Title: fabHA – Beta-ketoacyl-[acyl-carrier-protein] synthase III 1 in Bacillus subtilis

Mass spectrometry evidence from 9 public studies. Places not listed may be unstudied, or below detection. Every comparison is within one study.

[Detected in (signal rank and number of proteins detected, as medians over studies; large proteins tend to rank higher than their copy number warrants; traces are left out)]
- spores and germinating cells | rank 270 of 1500 (1 study)
- cultured cells | rank 330 of 1700 (6 studies, 130 to 460)
- spores | rank 390 of 1300 (1 study)
- pellicle biofilm | rank 550 of 2500 (1 study)

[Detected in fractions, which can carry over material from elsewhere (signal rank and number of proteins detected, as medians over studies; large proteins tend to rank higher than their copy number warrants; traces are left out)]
- cultured cells, soluble fraction | rank 300 of 1700 (1 study)

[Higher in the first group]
- ymcA deletion vs (p)ppGpp0 parent, late exponential phase [Bacillus subtilis 168 cells grown in LB]: 1.6× (n=4)

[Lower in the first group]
- 3% ethanol (60 min) vs untreated [Bacillus subtilis PY79 wild-type cells]: 1.7× (n=3)
- 3% ethanol (60 min) vs untreated, in stressosome deletion strain [Bacillus subtilis PY79 cells with clean deletion of rsbRA-rsbS and all other stressosome components]: 1.9× (n=3)
- 3% ethanol (60 min) vs untreated, in rsbRA/rsbS stop-codon strain [Bacillus subtilis PY79 cells with stop codons in rsbRA and rsbS and deletion of other stressosome components]: 1.7× (n=3)
- 30 min at 54 °C vs before heat shock, wild type [Bacillus subtilis cultures grown in LB medium at 37 °C]: 1.8× (n=3)
- 60 min at 54 °C vs before heat shock, wild type [Bacillus subtilis cultures grown in LB medium at 37 °C]: 2.3× (n=3)
- 60 min at 54 °C vs before heat shock, ymcA deletion [Bacillus subtilis cultures grown in LB medium at 37 °C]: 1.8× (n=3)
- transition phase vs late exponential phase, wild type [Bacillus subtilis 168 cells grown in LB]: 1.8× (n=4)
- 20 h vs 8 h of biofilm growth [pellicle biofilm of Bacillus subtilis NCIB 3610]: 1.8× (n=3)
- 32 h vs 8 h of biofilm growth [pellicle biofilm of Bacillus subtilis NCIB 3610]: 2.2× (n=3)